**Arabidopsis thaliana UEV1B – Ubiquitin-conjugating enzyme E2 variant 1B**

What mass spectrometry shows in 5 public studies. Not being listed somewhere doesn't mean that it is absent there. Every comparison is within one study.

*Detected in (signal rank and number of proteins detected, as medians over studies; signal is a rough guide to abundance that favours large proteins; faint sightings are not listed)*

  root	#2600 of 4800 (1 study)

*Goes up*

  carbon starvation vs control with carbon — Arabidopsis thaliana Col-0 plants — 1.6x (n=4)
  nitrogen starvation vs control with nitrogen — Arabidopsis thaliana Col-0 plants — 2.2x (n=4)
  nitrogen starvation vs control with nitrogen, in atg7 knockout — Arabidopsis thaliana plants — 1.9x (n=4)
  nitrogen starvation vs control with nitrogen, in atg8 nine-gene mutant — Arabidopsis thaliana plants — 2.3x (n=4)

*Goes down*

  snap33-1 mutant vs wild type — 12-day-old Arabidopsis thaliana seedlings — 2x (n=3)

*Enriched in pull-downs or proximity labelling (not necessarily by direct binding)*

  MTF BirA mitochondrial pull-down vs wild-type control pull-down — streptavidin pull-downs of mitochondria from Arabidopsis thaliana root cell cultures — 2.9x (n=3)
  mRACE pull-down of MTF-labelled mitochondria vs wild-type negative control, root cultures — mRACE affinity purifications from Arabidopsis thaliana root cultures — 3x (n=3)

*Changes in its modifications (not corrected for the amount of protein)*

  K150 ubiquitination (K-ε-GG) (Q9CAB6): dexamethasone (10 µM, 6 h, VND7 induction) vs mock, in VND7-VP16-GR line — 10-day-old Arabidopsis thaliana seedlings — 1.6x higher (n=4)